Protein composition of cultured Trypanosoma dionisii epimastigotes (1 to 316 of 1267)

Trypanosoma dionisii is a bat trypanosome of the subgenus Schizotrypanum, related to the Chagas disease parasite T. cruzi. Its epimastigotes, the replicating form found in the insect vector, were grown in liver infusion tryptose medium with fetal calf serum and harvested during exponential growth. Whole-cell proteins were measured by label-free mass spectrometry and identified against reference proteomes of T. cruzi, T. c. marinkellei and T. rangeli.

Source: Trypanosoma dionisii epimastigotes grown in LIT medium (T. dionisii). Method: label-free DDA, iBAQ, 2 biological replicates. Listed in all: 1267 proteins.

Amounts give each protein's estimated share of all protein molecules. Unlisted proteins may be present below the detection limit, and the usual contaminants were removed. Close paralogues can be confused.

rank	gene	accession	description	abundance (%)	seen in
1	Tc00.1047053506563.40	P08562	Tubulin beta chain	14	2/2
2	Tc00.1047053411235.9	Q27352	Tubulin alpha chain	14	2/2
3	TCDM_13771	V5BAE8	Histone H4	3.5	2/2
4	TCDM_14033	V5BEW0	Histone H3	3.4	2/2
5	H2A	Q9U701	Histone H2A	2.9	2/2
6	Tc00.1047053508707.200	Q4E256	Nucleoside diphosphate kinase	2.5	2/2
7	Tc00.1047053511635.10	Q4CTD8	Histone H2B	2.1	2/2
8	CYP	Q9U664	Peptidyl-prolyl cis-trans isomerase	2	2/2
9	MOQ_001461	K2PB50	Glucose-regulated protein 78, putative	1.6	2/2
10	Tc00.1047053507241.30	O96507	Arginine kinase	1.3	2/2
11	Tc00.1047053507681.150	Q4DW38	40S ribosomal protein S24	1	2/2
12	HSP60	Q95046	Chaperonin HSP60, mitochondrial	0.97	2/2
13	TCDM_03088	V5BUA6	Arginine kinase	0.87	2/2
14	Tcc2i18.5	Q8ST48	Putative 40S ribosomal protein S15	0.84	2/2
15	Tc00.1047053509105.140	Q4DBM7	Heat shock protein 85, putative	0.84	2/2
16	CALA2	P18061	Calmodulin	0.82	2/2
17	Tc00.1047053510823.70	P26643	Large ribosomal subunit protein P1	0.72	2/2
18	G5	B5U6U3	Elongation factor 1-alpha	0.72	2/2
19	Tc00.1047053487507.10	Q4CVR5	Tryparedoxin peroxidase, putative	0.71	2/2
20	TCDM_04067	V5BRU1	Enolase	0.7	2/2
21	KMP-11	Q9U6Z1	Kinetoplastid membrane protein 11	0.67	2/2
22	Tc00.1047053409117.20	Q4D6I5	40S ribosomal protein S14, putative	0.62	2/2
23	MOQ_001997	K2NEV5	Heat shock 70 kDa protein, mitochondrial, putative	0.61	2/2
24	TCDM_14524	V5BDJ2	Ribosomal protein L36	0.59	2/2
25	Tc00.1047053506943.50	Q4DCN9	Glyceraldehyde-3-phosphate dehydrogenase	0.58	2/2
26	Tc00.1047053506213.80	Q4DC23	60S ribosomal protein L17, putative	0.56	2/2
27	Tc00.1047053508551.20	Q4CQG0	40S ribosomal protein S12	0.54	2/2
28	Tc00.1047053509233.180	Q4DTX7	ATP synthase subunit beta	0.53	2/2
29	Tc00.1047053508475.10	Q4D6H7	Ribosomal protein S20, putative	0.52	2/2
30	Tc00.1047053511215.119	Q4DIF6	69 kDa paraflagellar rod protein, putative	0.51	2/2
31	Tc00.1047053510963.90	Q4D3T1	Elongation factor 2, putative	0.5	2/2
32	TCDM_07871	V5BDQ2	Activated protein kinase C receptor homolog	0.46	2/2
33	TCDM_05641	V5BDL0	Actin	0.46	2/2
34	Tc00.1047053511181.100	Q4DPQ8	60S ribosomal protein L2, putative	0.46	2/2
35	TCDM_14332	V5BWH4	40S ribosomal protein S27	0.45	2/2
36	TCDM_14426	V5BQE2	40S ribosomal protein S26	0.45	2/2
37	TCDM_13942	V5BSX5	Dynein light chain	0.44	2/2
38	Tc00.1047053503611.20	Q4E078	Ribosomal protein L24, putative	0.43	2/2
39	TCDM_06736	V5BBE1	Ubiquitin/ribosomal protein S27a	0.42	2/2
40	TCDM_14191	V5BU68	Ribosomal protein L37	0.39	2/2
41	Tc00.1047053506195.110	Q4DXL5	Malate dehydrogenase	0.38	2/2
42	Tc00.1047053507837.50	Q4D4L4	40S ribosomal protein S11, putative	0.38	2/2
43	MOQ_003131	K2MCT5	Paraflagellar rod protein 3, putative	0.37	2/2
44	RPL23	Q94776	Large ribosomal subunit protein uL14	0.37	2/2
45	Tc00.1047053508197.10	Q4CNF4	60S ribosomal protein L11, putative	0.34	2/2
46	Tc00.1047053509683.117	Q4D5P4	40S ribosomal protein S4	0.34	2/2
47	TCDM_14216	V5BRX6	40S ribosomal protein S5	0.33	2/2
48	Tc00.1047053506679.100	Q4E093	40S ribosomal protein S18, putative	0.33	2/2
49	Tc00.1047053511001.120	Q4DZ31	60S ribosomal protein L18a	0.33	2/2
50	Tc00.1047053509671.80	Q4CU61	60S ribosomal protein L5, putative	0.33	2/2
51	Tc00.1047053511237.60	Q4D7C8	40S ribosomal protein S33, putative	0.33	2/2
52	Tc00.1047053510301.20	Q4D0Q0	Fructose-bisphosphate aldolase	0.33	2/2
53	Tc00.1047053511585.190	Q4E162	Probable eukaryotic initiation factor 4A	0.32	2/2
54	Tc00.1047053510241.50	Q4DD50	60S ribosomal protein L10, putative	0.32	2/2
55	NACA	Q8MUQ9	NAC alpha	0.32	2/2
56	Tc00.1047053508277.120	Q4CQQ9	Ribosomal protein S6, putative	0.31	2/2
57	TCDM_00273	V5BX72	60S ribosomal protein L13	0.3	2/2
58	TCDM_00667	V5BWF3	40S ribosomal protein S21	0.29	2/2
59	Tc00.1047053504121.30	Q4CQW2	60S ribosomal protein L4, putative	0.29	2/2
60	Tc00.1047053509499.14	Q4CX87	Tryparedoxin peroxidase, putative	0.29	2/2
61	Tc00.1047053504001.10	Q4CW23	DNA/RNA-binding protein Alba-like domain-containing protein	0.29	2/2
62	Tc00.1047053504181.20	Q4DTQ1	40S ribosomal protein S23, putative	0.29	2/2
63	TCDM_00069	V5DUJ1	Polyadenylate-binding protein	0.29	2/2
64	Tc00.1047053511903.110	Q4DU83	40S ribosomal protein S8	0.27	2/2
65	Tc00.1047053506405.149	Q4DED2	Ribosomal protein L21E (60S), putative	0.27	2/2
66	Tc00.1047053504037.30	Q4CQ81	60S ribosomal protein L12, putative	0.26	2/2
67	Tc00.1047053504199.20	Q4CVJ1	P25-alpha	0.25	2/2
68	Tc00.1047053510879.110	Q4DJX1	Ribosomal protein L3, putative	0.25	2/2
69	Tc00.1047053506585.40	Q4D620	Glucose-regulated protein 78, putative	0.25	2/2
70	Tc00.1047053509151.140	Q4DI49	60S ribosomal protein L23a, putative	0.25	2/2
71	O61084	O61084	Putative malate dehydrogenase	0.25	2/2
72	Tc00.1047053506679.140	Q4E088	40S ribosomal protein S10, putative	0.24	2/2
73	Tc00.1047053510761.14	Q4DG45	60S ribosomal protein L26, putative	0.24	2/2
74	Tc00.1047053508355.250	P26796	Large ribosomal subunit protein uL10	0.24	2/2
75	TCF1	Q6B9P5	14-3-3 protein	0.23	2/2
76	Tc00.1047053510877.30	Q4DPV7	DNA/RNA-binding protein Alba-like domain-containing protein	0.23	2/2
77	Tc00.1047053508441.20	Q4DB81	Glycosomal phosphoenolpyruvate carboxykinase, putative	0.22	2/2
78	Tc00.1047053510769.49	Q4DSU0	40S ribosomal protein S6	0.22	2/2
79	Tc00.1047053511001.9/Tc00.1047053503635.59	Q4DZ41	Small ribosomal subunit protein eS1B	0.22	2/2
80	TCDM_11669	V5AJG2	Trypanothione reductase	0.22	2/2
81	Tc00.1047053506983.39	Q4CYU3	Calpain-like cysteine peptidase, putative	0.21	2/2
82	Tc00.1047053503453.30	Q4D8K4	60S ribosomal protein L30, putative	0.21	2/2
83	Tc00.1047053511277.290	Q4E5G5	Aconitate hydratase	0.21	2/2
84	Tc00.1047053510101.30	Q4E3Q5	60S ribosomal protein L28, putative	0.21	2/2
85	MOQ_002044	K2NRZ9	Glyceraldehyde-3-phosphate dehydrogenase	0.21	2/2
86	Tc00.1047053506211.160	Q4DYK2	ADP,ATP carrier protein 1, mitochondrial, putative	0.21	2/2
87	MOQ_006487	K2N4W9	60S ribosomal protein L13a, putative	0.2	2/2
88	TCDM_00802	P52270	Triosephosphate isomerase, glycosomal	0.2	2/2
89	TCDM_07391	V5DAL2	Ribosomal protein L38	0.2	2/2
90	Tc00.1047053506577.54	Q4DR87	60S ribosomal protein L6	0.19	2/2
91	Tc00.1047053506593.19	Q4CUC8	Ribosomal protein S7, putative	0.19	2/2
92	Tc00.1047053508415.40	Q4D7Y8	ADP-ribosylation factor 1, putative	0.18	2/2
93	Tc00.1047053509717.90	Q4DMG1	Short chain 3-hydroxyacyl-coa dehydrogenase, putative	0.18	2/2
94	Tc00.1047053506925.120	Q4E4N4	Eukaryotic translation initiation factor 5A	0.18	2/2
95	Tc00.1047053508209.100	Q4DFB0	10 kDa heat shock protein, putative	0.18	2/2
96	TCDM_01533	V5DQT9	DJ-1/PfpI domain-containing protein	0.18	2/2
97	Tc00.1047053504001.20	Q4CW22	DNA/RNA-binding protein Alba-like domain-containing protein	0.17	2/2
98	Tc00.1047053509455.80	Q4DIB9	GTP-binding nuclear protein	0.17	2/2
99	Tc00.1047053507681.20	Q4DW49	Succinate--CoA ligase	0.17	2/2
100	RPL18	Q4DZP2	Large ribosomal subunit protein eL18	0.17	2/2
101	TCDM_07580	V5B9L7	14-3-3 protein	0.17	2/2
102	Tc00.1047053510065.30	Q4CWM1	IgE-dependent histamine-releasing factor, putative	0.16	2/2
103	TCDM_07607	V5BE97	Nascent polypeptide-associated complex subunit beta	0.16	2/2
104	MOQ_008571	K2LYI4	Fructose-bisphosphate aldolase	0.16	2/2
105	RpL7a	Q9BMP0	Ribosomal protein L7a-like protein	0.16	2/2
106	MOQ_007824	K2MMQ6	Adenosylhomocysteinase	0.16	2/2
107	Tc00.1047053509141.40	Q4CSK6	Mitochondrial outer membrane protein porin	0.16	2/2
108	TCDM_00508	V5BWX9	ADP,ATP carrier protein 1	0.15	2/2
109	TCDM_14059	V5BNA6	U-rich RNA-binding protein UBP-2	0.15	2/2
110	Tc00.1047053506559.470	Q4E581	Ribosomal protein L35A, putative	0.15	2/2
111	Tc00.1047053503899.20	Q4DEK4	40S ribosomal protein S16, putative	0.15	2/2
112	Tc00.1047053503833.40	Q4DIZ9	40S ribosomal protein S2, putative	0.14	2/2
113	Tc00.1047053511277.160	Q4E5H8	Ribosomal protein	0.14	2/2
114	ppdk2	Q9GN79	Pyruvate, phosphate dikinase	0.14	2/2
115	Tc00.1047053504433.10	Q4D2I4	ADP-ribosylation factor 3, putative	0.14	2/2
116	MOQ_003828	K2MZ11	ATP-dependent DEAD/H RNA helicase, putative	0.14	2/2
117	TCDM_07023	V5AVB0	ATPase alpha subunit	0.14	2/2
118	Tc00.1047053511019.90	Q4DI29	Superoxide dismutase	0.13	2/2
119	MOQ_004172	K2MA70	Chaperonin containing t-complex protein, putative	0.13	2/2
120	Tc00.1047053510507.20	Q4D7M6	3-ketoacyl-CoA thiolase, putative	0.13	2/2
121	Tc00.1047053510879.20	Q4DJY1	Ribosomal protein S19, putative	0.13	2/2
122	MOQ_003341	K2N4D2	Enolase	0.13	2/2
123	TCDM_14427	V5ATH5	60S ribosomal protein L32	0.13	2/2
124	RAB7	Q9XZK0	GTP-binding protein	0.12	2/2
125	Tc00.1047053511159.30	Q4CWH1	Uncharacterized protein	0.12	2/2
126	Tc00.1047053509733.170	Q4DWB5	Transitional endoplasmic reticulum ATPase, putative	0.12	2/2
127	Tc00.1047053510105.230	Q4DZT1	Glyceraldehyde-3-phosphate dehydrogenase	0.12	2/2
128	Tc00.1047053508503.20	Q4D214	Cytochrome c oxidase subunit V, putative	0.12	2/2
129	Tc00.1047053506297.330	Q4E0N6	40S ribosomal protein S15a, putative	0.11	2/2
130	TCDM_13834	V5BSE4	40S ribosomal protein S13	0.11	2/2
131	Tc00.1047053506265.130	Q4DT12	Uncharacterized protein	0.11	2/2
132	Tc00.1047053509583.4	Q4CV79	60S ribosomal protein L44, putative	0.11	2/2
133	Tc00.1047053508479.340	Q4E2I6	Succinate--CoA ligase	0.1	2/2
134	Tc00.1047053508543.30	Q4DSJ7	40S ribosomal protein S9, putative	0.1	2/2
135	Tc00.1047053511575.60	Q4DG65	Isocitrate dehydrogenase	0.1	2/2
136	TCDM_13852	V5BGT2	Ribosomal protein S29	0.1	2/2
137	Tc00.1047053508461.500	Q4E4Q8	60S ribosomal protein L27A/L29, putative	0.1	2/2
138	Tc00.1047053509243.30	Q4CVU6	Calpain-like cysteine peptidase	0.1	2/2
139	Tc00.1047053511621.50	Q6XD84	SR RNA-binding protein	0.099	2/2
140	Tc00.1047053504153.280	Q4E2Q5	Uncharacterized protein	0.098	2/2
141	Tc00.1047053503719.20	Q4CQU0	40S ribosomal protein SA	0.097	2/2
142	A0A0M3NU21	A0A0M3NU21	Superoxide dismutase B	0.096	2/2
143	Tc00.1047053509979.90	Q4E2E0	60S ribosomal protein L35, putative	0.095	2/2
144	gGAPDH	A0A0U3JYG0	Glycosomal glyceraldehyde 3-phosphate dehydrogenase	0.095	2/2
145	Tc00.1047053508461.410	Q4E4R8	T-complex protein 1, eta subunit, putative	0.093	2/2
146	Tc00.1047053511545.20	Q4DMS9	Ribosomal protein L27, putative	0.093	2/2
147	Tc00.1047053510783.49	Q4CZ48	Cytochrome c oxidase subunit 10, putative	0.093	2/2
148	Tc00.1047053508303.4	Q4DE00	Ubiquitin-conjugating enzyme E2, putative	0.092	2/2
149	MOQ_008585	K2MPX7	60S ribosomal protein L13, putative	0.092	2/2
150	Tc00.1047053511419.40	Q4D193	Phosphoglycerate kinase	0.091	2/2
151	PZFP1	O77233	Poly-zinc finger protein 1	0.09	2/2
152	Tc00.1047053510821.60	Q4CZG5	Ribonucleoprotein p18, mitochondrial, putative	0.087	2/2
153	TCDM_05015	V5BF65	Cytochrome c oxidase subunit IV	0.085	2/2
154	Tc00.1047053508959.4	Q4CV48	Cytochrome c, putative	0.083	2/2
155	Tc00.1047053503715.30	Q4CZR0	Small GTP-binding protein Rab1, putative	0.082	2/2
156	Tc00.1047053506883.69	Q4CSQ1	c-Myc-binding protein	0.082	2/2
157	MOQ_009660	K2MWC4	Glycosomal phosphoenolpyruvate carboxykinase, putative	0.082	2/2
158	TCDM_10134	O61083	Glutamate dehydrogenase	0.082	2/2
159	Tc00.1047053506135.9	Q4DAZ6	Heat shock 70 kDa protein, putative	0.08	2/2
160	MOQ_001012	K2NLX4	Glucose-regulated protein 78, putative	0.079	2/2
161	Tc00.1047053508827.79	Q4DK39	40S ribosomal protein S17, putative	0.078	2/2
162	Tc00.1047053506945.290	Q4DJZ6	Ribosomal protein L15	0.077	2/2
163	TCDM_04244	V5BLX4	Proteasome subunit alpha type	0.075	2/2
164	Tc00.1047053506925.319	Q4E4L7	Isocitrate dehydrogenase	0.075	2/2
165	Tc00.1047053510643.140	P23632	Large ribosomal subunit protein P2-A	0.074	2/2
166	MTP70	P20583	Heat shock 70 kDa protein, mitochondrial	0.074	2/2
167	Tc00.1047053506835.30	Q4DGQ2	60S ribosomal protein L9, putative	0.072	2/2
168	Tc00.1047053503613.20	Q4CYK5	Proteasome subunit alpha type	0.071	2/2
169	TcP2beta	Q26959	TcP2beta protein	0.071	2/2
170	TCDM_04366	V5BGW3	Mitochondrial DNA polymerase beta	0.07	2/2
171	Tc00.1047053504575.15	Q4CT35	Ubiquinol-cytochrome C reductase, putative	0.069	2/2
172	Tc00.1047053507007.74	Q4DH43	Small nuclear ribonucleoprotein Sm-F, putative	0.069	2/2
173	Tc00.1047053511693.90	Q4DG52	Electron-transfer-flavoprotein, alpha polypeptide, putative	0.069	2/2
174	Tc00.1047053503781.90	Q4D8U5	Universal minicircle sequence binding protein (UMSBP), putative	0.069	2/2
175	Tc00.1047053508707.310	Q4E246	Uncharacterized protein	0.068	2/2
176	Tc00.1047053510761.73	Q4DG38	Dynein light chain roadblock	0.068	2/2
177	Tc00.1047053504045.110	Q4D9S6	Urocanate hydratase, putative	0.067	2/2
178	Tc00.1047053509539.50	Q4D318	Small GTP-binding protein, putative	0.067	2/2
179	Tc00.1047053504163.40	Q4D4S0	Fructose-bisphosphate aldolase	0.067	2/2
180	TCDM_03472	V5BT80	Kinetoplast-associated protein	0.066	2/2
181	R9TL46	R9TL46	60S acidic ribosomal protein P2	0.066	2/2
182	TCDM_05955	V5BM55	2,3-bisphosphoglycerate-independent phosphoglycerate mutase	0.066	2/2
183	Tc00.1047053508175.309	Q4E2W6	60S ribosomal protein L19, putative	0.065	2/2
184	Tc00.1047053507831.70	Q4DI66	Pyruvate dehydrogenase E1 component subunit alpha	0.065	2/2
185	Tc00.1047053510669.20	Q4CR48	Gim5A protein, putative	0.064	2/2
186	Tc00.1047053508153.400	Q4E650	Serine/threonine protein kinase, putative	0.064	2/2
187	Tc00.1047053509695.200	Q4DTP9	T-complex protein 1 subunit delta	0.063	2/2
188	Tc00.1047053504203.40	Q4CX49	Cytochrome-c oxidase	0.063	2/2
189	mcar-1	Q6ZXC0	Metallocarboxypeptidase	0.063	2/2
190	TCDM_00169	V5DUQ5	Cystathione gamma lyase	0.062	2/2
191	MOQ_006264	K2M4S3	Kinesin, putative	0.059	2/2
192	Tc00.1047053504425.60	Q4DFP0	NADP-dependent alcohol hydrogenase, putative	0.059	2/2
193	Tc00.1047053508207.110	Q4DVM4	60S ribosomal protein L7, putative	0.058	2/2
194	Tc00.1047053506885.14	Q4DXW6	Ribosomal protein L37	0.058	2/2
195	Tc00.1047053508323.60	Q4DQ49	Centrin, putative	0.058	2/2
196	TCDM_03380	V5BNY3	RNA-binding protein	0.057	2/2
197	MOQ_005910	K2MT82	60S ribosomal protein L10, putative	0.057	2/2
198	Tc00.1047053509733.100	Q4DWC3	Translation elongation factor 1-beta, putative	0.057	2/2
199	TCDM_14375	V5BRV7	Ribosomal protein S25	0.057	2/2
200	Q6IWF6	Q6IWF6	Elongation factor 2	0.056	2/2
201	Tc00.1047053508739.60	Q4CMF1	Histone H4	0.056	2/2
202	Tc00.1047053510121.20	Q4DQ27	Phosphotransferase	0.055	2/2
203	MOQ_006107	K2MWL1	Chaperonin, putative,T-complex protein 1, theta subunit, putative	0.054	2/2
204	Tc00.1047053503945.10	V5AJP8	Eukaryotic translation initiation factor 1A, putative	0.054	2/2
205	TCDM_05217	V5BNS0	T-complex protein 1 subunit gamma	0.053	2/2
206	Tc00.1047053506167.40	P92188	Proteasome subunit alpha type-1	0.052	2/2
207	Tc00.1047053508693.50	Q4DTV8	Amidinotransferase	0.052	2/2
208	TCH3	O15637	Plasma membrane ATPase	0.052	2/2
209	TCDM_03948	V5DIT8	2-oxoisovalerate dehydrogenase beta subunit	0.051	2/2
210	MOQ_001594	K2NKE1	3,2-trans-enoyl-CoA isomerase, mitochondrial, putative	0.051	2/2
211	Tc00.1047053506625.70	Q4DUD5	RNA-binding protein, putative	0.05	2/2
212	TCDM_13970	V5BMX8	Paraflagellar rod component	0.05	2/2
213	Tc00.1047053510163.20	P34715	Elongation factor 1-gamma	0.049	2/2
214	Tc00.1047053509199.24	Q4CQE2	Ribose 5-phosphate isomerase	0.049	2/2
215	Tc00.1047053508899.54	Q4DMP7	Uncharacterized protein	0.048	2/2
216	Tc00.1047053506025.60	Q4D1R9	2-oxoglutarate dehydrogenase, E2 component, dihydrolipoamide succinyltransferase, putative	0.048	2/2
217	TCDM_02541	V5B5X6	Proteasome regulatory ATPase subunit 2	0.048	2/2
218	Tc00.1047053430605.29	Q4CUL0	40S ribosomal protein S3, putative	0.048	2/2
219	Tc00.1047053511153.64	Q4DHB9	Histone H2B	0.047	2/2
220	TCDM_05647	V5BDL5	RNA-binding protein	0.047	2/2
221	TCDM_04053	V5DIM8	Eukaryotic translation initiation factor 5	0.046	2/2
222	Tc00.1047053508799.240	Q4DZJ3	Aminopeptidase, putative	0.046	2/2
223	Q6V7K7	Q6V7K7	Peptidyl-prolyl cis-trans isomerase	0.046	2/2
224	Tc00.1047053511181.50	Q4DPR3	Mitochondrial processing peptidase, beta subunit, putative	0.045	2/2
225	Tc00.1047053511389.150	Q4DIT6	Thiolase protein-like protein, putative	0.045	2/2
226	Tc00.1047053509583.10	Q4CPG3	Chaperonin TCP20, putative	0.045	2/2
227	TCDM_14322	V5C333	60S ribosomal subunit protein L31	0.045	2/2
228	Tc00.1047053507611.370	Q4E3F7	Protein disulfide-isomerase	0.045	2/2
229	MOQ_000207	K2MWH1	I/6 autoantigen, putative	0.044	2/2
230	TCDM_14357	V5BSX4	Coatomer zeta subunit	0.044	2/2
231	Tc00.1047053507711.20	Q4DZS6	Paraflagellar rod component	0.043	2/2
232	Tc00.1047053510609.20	Q4DJN0	Uncharacterized protein	0.043	2/2
233	TCDM_02568	V5BVT5	NADH-cytochrome b5 reductase	0.043	2/2
234	Tc00.1047053511903.40	Q4DU88	Hydroxymethylglutaryl-coenzyme A synthase N-terminal domain-containing protein	0.043	2/2
235	Tc00.1047053509161.60	Q4DBB6	AMMECR1 domain-containing protein	0.042	2/2
236	TCDM_04204	V5B1V6	RNA helicase	0.042	2/2
237	MOQ_007756	K2MS47	Peptidase t, putative	0.042	2/2
238	Tc00.1047053507777.20	Q4CUW6	Uncharacterized protein	0.042	2/2
239	TCDM_03402	V5DKE1	Reiske iron-sulfur protein	0.042	2/2
240	TCDM_14382	V5BE16	ACB domain-containing protein	0.042	2/2
241	Tc00.1047053511283.10	Q4E2V9	Nuclear segregation protein	0.041	2/2
242	TCDM_05262	V5BNL1	Uncharacterized protein	0.04	2/2
243	Tc00.1047053510105.50	Q4DZU7	Fibrillarin, putative	0.039	2/2
244	TCDM_00505	V5BS99	Aminopeptidase	0.038	2/2
245	TCDM_02068	V5B756	S-adenosylmethionine synthase	0.038	2/2
246	HSP70	P05456	Heat shock 70 kDa protein	0.038	2/2
247	Tc00.1047053506605.59	Q4DUX5	Adenosine 5-monophosphoramidase, putative	0.038	2/2
248	A0A1S5Q854	A0A1S5Q854	Glutathione peroxidase	0.037	2/2
249	MIP	Q09734	Macrophage infectivity potentiator	0.037	2/2
250	TCDM_05540	V5DES7	Cytoskeleton-associated protein CAP5.5	0.037	2/2
251	Tc00.1047053504109.160	Q4DR32	Electron transfer flavoprotein, putative	0.036	2/2
252	TCDM_01987	V5BSS7	Phosphatase 2C	0.036	2/2
253	Tc00.1047053508741.140	Q4CVT7	Imidazolonepropionase, putative	0.036	2/2
254	Tc00.1047053511025.70	Q4DD37	Chaperonin alpha subunit, putative	0.036	2/2
255	TCDM_13787	V5BP22	Peptidyl-prolyl cis-trans isomerase	0.036	2/2
256	Tc00.1047053509747.20	Q4DD81	60S ribosomal protein L22, putative	0.036	1/2
257	Tc00.1047053506321.280	Q4DYE0	Uncharacterized protein	0.036	2/2
258	Tcc44h21-2.9	Q8T1Q0	Putative Elongation factor Tu, mitochondrial	0.036	2/2
259	TCDM_04248	V5B1X4	Proteasome subunit alpha type	0.036	2/2
260	TCDM_08772	V5D7H4	Cyclophilin	0.035	2/2
261	TCDM_06407	V5DCV2	Acyl-CoA dehydrogenase	0.035	2/2
262	TCDM_00519	V5BWY8	RNA-binding protein	0.035	2/2
263	Tc00.1047053511725.250	Q4DWG6	Chaperonin containing T-complex protein, putative	0.034	2/2
264	MOQ_001141	K2NH19	Replication Factor A 28 kDa subunit, putative	0.034	2/2
265	Tc00.1047053511323.40	Q4CY73	Histone H2A	0.034	2/2
266	sdh	Q9U8Q2	Succinate dehydrogenase [ubiquinone] flavoprotein subunit, mitochondrial	0.034	2/2
267	Tc00.1047053506945.240	Q4DX76	ATP synthase, epsilon chain, putative	0.034	2/2
268	TCDM_14515	V5BRY3	S-phase kinase-associated protein	0.034	2/2
269	Tc00.1047053511903.190	Q4DU76	STOP axonemal protein	0.034	2/2
270	TCDM_08056	V5BHK0	Transaldolase	0.034	2/2
271	Tc00.1047053509429.320	Q4E0J7	Cruzipain	0.033	2/2
272	Tc00.1047053506201.39	Q4DG86	25 kDa translation elongation factor 1-beta, putative	0.033	2/2
273	pfk	V5DTU9	ATP-dependent 6-phosphofructokinase	0.033	2/2
274	TCDM_05764	V5DEC0	Eukaryotic translation initiation factor 2 subunit	0.032	2/2
275	MOQ_004028	K2NT88	Mitochondrial processing peptidase, beta subunit, putative	0.032	2/2
276	Tc00.1047053507913.30	Q4CQ46	Proliferating cell nuclear antigen	0.032	2/2
277	Tc00.1047053511285.120	Q4DH96	ATP-dependent RNA helicase, putative	0.032	2/2
278	ZFP2a	Q4JL71	Zinc finger protein	0.032	2/2
279	TCDM_03925	V5BHU4	Mitochondrial RNA binding complex 1 subunit	0.031	2/2
280	MOQ_002111	K2NRV8	Uncharacterized protein	0.031	2/2
281	TCDM_14383	V5BRP1	Ubiquitin-conjugating enzyme-like protein	0.031	2/2
282	MOQ_004661	K2NRC9	Inosine-5-monophosphate dehydrogenase	0.031	2/2
283	Tc00.1047053510859.17	Q4D244	Nucleolar RNA-binding protein, putative	0.031	2/2
284	MOQ_004345	K2M9S2	Mitochondrial carrier protein, putative	0.03	2/2
285	6PGDH	Q6WAT4	6-phosphogluconate dehydrogenase, decarboxylating	0.03	2/2
286	Tc00.1047053507077.50	Q4CW73	Double-stranded DNA-binding domain containing protein	0.03	2/2
287	TCDM_00504	V5C1S0	Protein kinase	0.03	2/2
288	Tc00.1047053506247.220	Q4E133	Histidine ammonia-lyase	0.03	2/2
289	Tc00.1047053508323.100	Q4DFL2	I/6 autoantigen, putative	0.03	2/2
290	TCDM_02252	V5DNH2	Hslvu complex proteolytic subunit	0.029	2/2
291	MOQ_002429	K2N6Z1	Glutamate dehydrogenase	0.029	2/2
292	MOQ_000480	K2MVM1	Pyruvate, phosphate dikinase	0.029	2/2
293	TCDM_06527	V5BGJ6	Rab GDP dissociation inhibitor	0.029	2/2
294	TCDM_09750	V5D560	Axoneme central apparatus protein	0.028	2/2
295	Tc00.1047053504949.30	Q4CP05	Succinate dehydrogenase, putative	0.028	2/2
296	TCDM_07745	V5BIC8	Regulatory subunit of protein kinase a-like protein	0.028	2/2
297	TCDM_01572	V5DQB4	Heat shock protein	0.028	2/2
298	Tc00.1047053506025.50	Q4D1S0	Vacuolar ATP synthase subunit B, putative	0.028	2/2
299	Tc00.1047053509233.150	Q4DTY0	Cytochrome c oxidase VII, putative	0.027	2/2
300	TCDM_04086	V5BMB2	Proteasome regulatory non-ATPase subunit 11	0.027	2/2
301	Tc00.1047053509777.70	Q4DIM7	Calcium-transporting ATPase	0.027	2/2
302	Tc00.1047053507775.50	Q4CTU6	Proteasome endopeptidase complex	0.027	2/2
303	Tc00.1047053408437.20	Q4CPU3	Uncharacterized protein	0.027	2/2
304	Tc00.1047053507089.270	Q4DWL8	Dihydrolipoyl dehydrogenase	0.027	2/2
305	sr1	Q95WZ9	Serine-arginine rich protein 1	0.027	2/2
306	Tc00.1047053509553.40	Q4D0A9	Ribonuclease mar1, putative	0.027	2/2
307	Tc00.1047053511145.60	Q4D1H0	ATP synthase F1 subunit gamma protein, putative	0.026	2/2
308	Tc00.1047053511407.60	Q4D7V7	Small GTP-binding protein Rab11, putative	0.026	2/2
309	Tc00.1047053506989.190	Q4DW89	Lipophosphoglycan biosynthetic protein, putative	0.026	2/2
310	Tc00.1047053511469.100	Q4DCI2	2-oxoisovalerate dehydrogenase beta subunit, mitochondrial, putative	0.026	2/2
311	Tc00.1047053508537.10	Q4CLF1	Glyceraldehyde 3-phosphate dehydrogenase, cytosolic, putative	0.026	2/2
312	Tc00.1047053507709.50	Q4DIV9	60S ribosomal protein L6, putative	0.025	2/2
313	Tc00.1047053509831.36	Q4D0R4	Mitochondrial RNA binding protein 1, putative	0.025	2/2
314	MOQ_010257	K2MUN9	Tyrosyl or methionyl-tRNA synthetase, putative	0.025	2/2
315	TCDM_04541	V5BQL6	Eukaryotic translation initiation factor 3 subunit	0.025	2/2
316	TCDM_04530	V5BGH6	ATP-dependent RNA helicase	0.024	2/2

Because no T. dionisii proteome was used for matching, proteins are named after their T. cruzi or related orthologs, and sequences that have diverged more are less likely to be identified. Beyond the tubulins and histones at the top, arginine kinase and many cytosolic ribosomal proteins rank high, as do paraflagellar rod components of the flagellum.